ZMO1087 (Lytic murein transglycosylase) in Zymomonas mobilis

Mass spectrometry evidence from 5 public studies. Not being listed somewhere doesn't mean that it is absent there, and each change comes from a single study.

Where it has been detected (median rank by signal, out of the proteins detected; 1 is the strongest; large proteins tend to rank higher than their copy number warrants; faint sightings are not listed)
* cultured cells — no. 730 of 1500 (4 studies, 560 to 880)

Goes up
* cellobiose-adapted growth vs glucose growth, in cell pellets of Zymomonas mobilis ZM4 expressing Caulobacter crescentus glycosyl hydrolase GH3: 3.4x (n=3)
* aerobic vs anaerobic growth, rich medium, stationary phase, in Zymomonas mobilis ZM4 cells grown in rich medium with glucose: 1.7x (n=3)
* 6 h vs first sample during ammonium-limited shift to N2 fixation, in anaerobic minimal-medium cultures of Zymomonas mobilis ZM4 grown on glucose: 1.8x (n=3)

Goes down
* sucrose-adapted growth vs glucose growth, in extracellular fraction (culture supernatant) of Zymomonas mobilis ZM4 expressing Caulobacter crescentus glycosyl hydrolase GH3: 3.3x (n=3)